Title: TFC7 (Transcription factor tau 55 kDa subunit) in Saccharomyces cerevisiae

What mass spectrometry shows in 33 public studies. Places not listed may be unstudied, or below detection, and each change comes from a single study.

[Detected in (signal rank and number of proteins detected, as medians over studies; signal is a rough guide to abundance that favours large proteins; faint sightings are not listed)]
- cultured cells — rank 2100 of 3800 (30 studies, middle half 1700 to 2300)

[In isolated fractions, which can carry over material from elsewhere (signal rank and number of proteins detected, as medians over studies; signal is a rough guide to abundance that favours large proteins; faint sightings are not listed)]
- cultured cells, chromatin — rank 920 of 4300 (2 studies, 850 to 1000)

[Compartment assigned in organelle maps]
- nucleus — yeast cells

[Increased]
- nitrogen limitation (C/N 50) vs carbon limitation, in Saccharomyces cerevisiae chemostat cultures at dilution rate 0.2 per hour: 1.5-fold (n=2)
- nitrogen limitation (C/N 115) vs carbon limitation, in Saccharomyces cerevisiae chemostat cultures at dilution rate 0.2 per hour: 1.8-fold (n=2)
- Hsf1 depletion with Msn2/Msn4 deletion vs wild type, at 37 °C for 60 min, in Saccharomyces cerevisiae cells: 1.7-fold (n=3)

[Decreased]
- 46 °C for 30 min vs 25 °C, in soluble fraction of Saccharomyces cerevisiae cultures: 2.7-fold (n=3)
- Zeocin vs untreated, in wild-type cells, in chromatin fraction of alpha-factor G1-arrested Saccharomyces cerevisiae cells: 2.2-fold (n=3)

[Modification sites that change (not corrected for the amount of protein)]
- S365 phosphorylation (Q12415): rim15 deletion vs wild type, both treated with rapamycin for 1 h, in Saccharomyces cerevisiae cells grown in synthetic dextrose complete medium: 2-fold higher (n=3)
- S365 phosphorylation (Q12415): 8 days of starvation vs exponential growth, both untreated, in Saccharomyces cerevisiae cells grown in SD medium: quantified only in day 8 untreated (n=3)